== RDH16 (Retinol dehydrogenase 16), Homo sapiens ==

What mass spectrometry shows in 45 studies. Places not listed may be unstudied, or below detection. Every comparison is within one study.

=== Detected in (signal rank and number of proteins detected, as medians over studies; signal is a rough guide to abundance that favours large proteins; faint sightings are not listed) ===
primary hepatocytes: no. 120 of 4900 (3 studies, 120 to 200)
hepatocytes: no. 120 of 3500 (7 studies, 44 to 160)
liver: no. 150 of 4700 (21 studies, middle half 84 to 200)
hepatocyte spheroids: no. 120 of 3200 (3 studies, 85 to 260)
liver spheroids: no. 180 of 3700 (2 studies, 140 to 220)
metastatic pancreatic ductal adenocarcinoma tumor: no. 730 of 7000 (1 study)
liver microtissues: no. 390 of 1300 (1 study)
mammary xenograft tumor (Homo sapiens with Mus musculus): no. 2500 of 8100 (1 study)
liver metastasis: no. 2600 of 7000 (1 study)
bile duct: no. 2300 of 4600 (1 study)
pheochromocytoma cells: no. 2500 of 3600 (1 study)
prostate cancer organoids: no. 3900 of 7100 (1 study)
breast: no. 4200 of 7300 (1 study)
GP2d cells: no. 4400 of 6700 (1 study)

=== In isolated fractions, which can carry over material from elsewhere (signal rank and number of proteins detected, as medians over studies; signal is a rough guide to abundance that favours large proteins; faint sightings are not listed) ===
liver, microsomes: no. 14 of 3800 (1 study)
liver, RIPA-soluble fraction: no. 57 of 2200 (1 study)
liver, low-speed pellet: no. 170 of 3600 (1 study)

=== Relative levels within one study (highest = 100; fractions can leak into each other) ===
SUM185PE cells 100, HCC2157 cells 28, HCC1937 cells 23, HCC1599 cells 23, down to MDA-MB-453 cells 19
hepatocytes 100, Kupffer cells 6

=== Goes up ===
passage 0 vs day 17 of differentiation — human induced pluripotent stem cells differentiated into keratinocytes in culture — quantified only in Passage 0 (n=5)
hepatocellular carcinoma vs intrahepatic cholangiocarcinoma on normal liver — fresh-frozen tumour tissue from patients with liver or bile duct cancers — 8x (n=6)
hypospermatogenesis vs obstructive azoospermia with normal spermatogenesis — formalin-fixed paraffin-embedded testis biopsies from men with azoospermia — 84x (n=9)
Sertoli cell only syndrome vs obstructive azoospermia with normal spermatogenesis — formalin-fixed paraffin-embedded testis biopsies from men with azoospermia — 160x (n=9)

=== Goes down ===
triple-negative breast tumor vs matched adjacent non-tumor tissue — surgically resected breast tissue from patients with triple-negative breast cancer — 5.5x (n=9)
hepatocellular carcinoma tumor vs adjacent non-tumor tissue — liver tissue from patients with hepatocellular carcinoma — 8.7x (n=124)
hepatocellular carcinoma tumor vs matched adjacent non-tumor tissue — liver tissue of hepatocellular carcinoma patients — 8.9x (n=8)
lymphocyte-rich hepatocellular carcinoma vs adjacent normal tissue — formalin-fixed paraffin-embedded liver tissue from patients with hepatocellular carcinoma — 2.6x (n=13)
hepatocellular carcinoma tumor vs adjacent non-tumorous liver — immune cell-depleted cell pellets (tumor, hepatocyte and stromal cells) from liver tissue of patients with hepatocellular carcinoma — 6x (n=29)
severe alcohol-related hepatitis vs healthy liver — RIPA-soluble protein fraction of human liver tissue — 17x (n=11)
alcohol-related cirrhosis vs healthy liver — RIPA-soluble protein fraction of human liver tissue — 2.5x (n=11)
severe alcohol-related hepatitis vs alcohol-related cirrhosis — RIPA-soluble protein fraction of human liver tissue — 6.4x (n=12)
severe alcohol-related hepatitis vs healthy liver — RIPA-insoluble protein fraction of human liver tissue — 9.4x (n=11)
severe alcohol-related hepatitis vs alcohol-related cirrhosis — RIPA-insoluble protein fraction of human liver tissue — 5.1x (n=11)
hepatocellular carcinoma vs healthy liver — liver biopsies from adults — 13x (n=3)

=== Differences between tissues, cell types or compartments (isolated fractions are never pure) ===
liver sinusoidal endothelial cells vs hepatocytes — Homo sapiens — quantified only in Hepatocytes (n=3)